== Rattus norvegicus Des Desmin ==

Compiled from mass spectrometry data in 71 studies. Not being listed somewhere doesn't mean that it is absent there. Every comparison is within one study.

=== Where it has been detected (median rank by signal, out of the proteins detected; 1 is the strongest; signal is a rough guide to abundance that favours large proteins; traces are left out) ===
colon	rank 8 of 1800 (1 study)
atrial cardiomyocytes	rank 15 of 4400 (1 study)
primitive heart tube	rank 30 of 7100 (1 study)
heart	rank 25 of 2100 (13 studies, middle half 23 to 51)
heart ventricle	rank 29 of 2100 (1 study)
heart left ventricle	rank 53 of 3300 (5 studies, 32 to 82)
Sertoli cells	rank 72 of 4400 (1 study)
skeletal muscle	rank 61 of 2600 (2 studies, 30 to 92)
prostate	rank 79 of 3900 (1 study)
cardiomyocyte-neuron co-culture	rank 65 of 2500 (1 study)
plantaris muscle	rank 44 of 1100 (1 study)
cardiomyocytes	rank 84 of 3500 (4 studies, 6 to 600)
muscle	rank 61 of 1400 (1 study)
tibialis anterior muscle	rank 41 of 640 (1 study)
right atrium	rank 140 of 5700 (1 study)
left atrium	rank 140 of 5600 (1 study)
right ventricle	rank 110 of 3200 (2 studies, 21 to 190)
gastrocnemius muscle	rank 46 of 400 (1 study)
biotube graft	rank 130 of 1600 (1 study)
left ventricle	rank 240 of 5400 (1 study)
spleen	rank 190 of 2600 (1 study)
glomerulus	rank 300 of 6200 (1 study)
lung	rank 290 of 5100 (3 studies, 270 to 490)
heart primordium	rank 380 of 7200 (1 study)
cochlea	rank 430 of 2000 (1 study)
ovary	rank 470 of 2400 (1 study)
bone marrow mesenchymal stromal cells	rank 990 of 7300 (1 study)
kidney tubules	rank 980 of 5900 (1 study)
skin	rank 450 of 780 (1 study)
testis	rank 1000 of 3000 (4 studies, 780 to 1600)
kidney	rank 1400 of 5100 (5 studies, 970 to 2700)
frontal cortex	rank 2600 of 6700 (1 study)
thymus	rank 2000 of 3800 (1 study)
liver	rank 2100 of 3800 (4 studies, 1800 to 2900)
lateral septum	rank 2100 of 3800 (1 study)
neurointermediate lobe of pituitary	rank 3200 of 7400 (2 studies, 3100 to 3300)
NR8383 cells	rank 2300 of 3700 (2 studies, 750 to 3900)
hippocampus	rank 2900 of 5600 (3 studies, 2200 to 3700)
submandibular gland	rank 2800 of 4700 (1 study)
trigeminal ganglion	rank 2900 of 4800 (1 study)

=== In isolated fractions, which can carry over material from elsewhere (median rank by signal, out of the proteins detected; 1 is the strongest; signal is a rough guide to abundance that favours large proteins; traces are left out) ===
cardiomyocytes, membranes and myofilaments	rank 8 of 1500 (1 study)
spleen, extracellular matrix extract	rank 50 of 480 (1 study)
heart, mitochondria	rank 76 of 790 (1 study)
neonatal ventricular myocytes, culture medium	rank 95 of 620 (1 study)
right ventricle, mitochondria	rank 220 of 2500 (1 study)
spermatids, manchette	rank 470 of 1700 (1 study)

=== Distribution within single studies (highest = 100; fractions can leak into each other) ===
heart 100, skeletal muscle 85, spleen 7, lung 5, down to brain 1
skeletal muscle 100, lung 21, testis 4, kidney 2

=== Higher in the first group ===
MCAO with 7 days reperfusion vs sham [right cerebral cortex of adult rats]: 2.2× (n=4)
MCAO with 14 days reperfusion vs sham [right cerebral cortex of adult rats]: 2.2× (n=4)
1 day of differentiation vs undifferentiated myoblasts [membrane-enriched fraction of rat L6 myoblast cell line differentiated into myotubes]: 1.9× (n=3)

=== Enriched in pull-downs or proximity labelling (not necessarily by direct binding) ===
PDE3A1-mCherry pull-down vs mCherry alone [RFP-Trap pull-downs from neonatal rat ventricular myocytes]: 4.7× (n=3)
PDE3A2-mCherry pull-down vs mCherry alone [RFP-Trap pull-downs from neonatal rat ventricular myocytes]: 2.2× (n=3)

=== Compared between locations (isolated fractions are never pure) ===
cardiac fibroblasts vs cardiomyocytes [Rattus norvegicus]: 17× lower (n=3)
defect callus with scaffold vs contralateral bone, diabetic rats, 21 days [femoral bone tissue of rats]: 1.8× higher (n=4)
kidney vs lung [Rattus norvegicus]: 8.1× lower (n=8, technical repeats)
tubules vs glomeruli, after ex vivo perifusion [Rattus norvegicus]: 4× lower (n=3)
lung vs kidney [Rattus norvegicus]: 11× higher (n=4)
skeletal muscle vs liver, both fresh frozen [Rattus norvegicus]: 620× higher (n=4)
leg muscle vs kidney [Rattus norvegicus]: 66× higher (n=4)
testis vs liver, both fresh frozen [Rattus norvegicus]: 10× higher (n=4)
testis vs kidney [Rattus norvegicus]: 2.7× higher (n=4)

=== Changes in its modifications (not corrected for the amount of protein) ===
S25 and/or S28 phosphorylation (P48675): DNP vs untreated [differentiated rat L6 myotubes]: 12× lower (n=4)
S25 and/or S28 phosphorylation (P48675): aripiprazole vs untreated [differentiated rat L6 myotubes]: 3.8× lower (n=4)
S60 phosphorylation (P48675): DNP vs untreated [differentiated rat L6 myotubes]: 2× higher (n=4)